## I79_011398, 60 kDa heat shock protein, mitochondrial, Cricetulus griseus [G3HL13]

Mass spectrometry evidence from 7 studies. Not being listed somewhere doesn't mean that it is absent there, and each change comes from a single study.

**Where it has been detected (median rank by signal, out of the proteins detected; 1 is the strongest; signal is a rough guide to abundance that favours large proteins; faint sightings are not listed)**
* CHO-K1GS cells; no. 10 of 4700 (1 study)
* V79 cells; no. 13 of 2200 (1 study)
* CHO-K1 cells; no. 47 of 3700 (4 studies, 35 to 540)
* CHO cells; no. 590 of 1100 (1 study)

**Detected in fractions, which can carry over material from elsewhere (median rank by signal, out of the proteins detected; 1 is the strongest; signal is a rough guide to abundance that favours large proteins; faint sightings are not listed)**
* CHO cells, subcellular fractions pooled; no. 11 of 4600 (1 study)